== Pseudomonas aeruginosa PA2034 (Methyltransferase domain-containing protein) ==

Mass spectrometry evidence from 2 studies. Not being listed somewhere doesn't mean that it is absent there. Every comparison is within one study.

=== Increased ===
Pseudomonas aeruginosa clinical isolate LESB58 grown in cation-adjusted Mueller-Hinton broth; hydrogen peroxide (2 h) vs untreated 2 h control: 4.7× (n=4)

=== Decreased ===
Pseudomonas aeruginosa clinical isolate LESB58 grown in cation-adjusted Mueller-Hinton broth; aztreonam (4 h) vs untreated 4 h control: 15× (n=4)
Pseudomonas aeruginosa clinical isolate LESB58 grown in cation-adjusted Mueller-Hinton broth; carbenicillin (4 h) vs untreated 4 h control: 2.5× (n=4)
Pseudomonas aeruginosa clinical isolate LESB58 grown in cation-adjusted Mueller-Hinton broth; piperacillin (4 h) vs untreated 4 h control: 7.2× (n=4)

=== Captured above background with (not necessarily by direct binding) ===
probe-labelled, biotin-enriched proteins from Pseudomonas aeruginosa PAO1 cells; heme probe IW39 vs DMSO, cells grown in minimal medium: 2.5× (n=4)